# NP_001231288.1 tripartite motif-containing protein 54 in Sus scrofa

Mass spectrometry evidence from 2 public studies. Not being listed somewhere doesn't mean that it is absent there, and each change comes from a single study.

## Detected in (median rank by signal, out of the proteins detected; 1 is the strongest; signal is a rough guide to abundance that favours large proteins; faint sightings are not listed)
skeletal muscle (thigh) | #830 of 1700 (1 study)
skeletal muscle | #970 of 1800 (2 studies, 840 to 1100)
skeletal muscle (upper arm) | #930 of 1600 (1 study)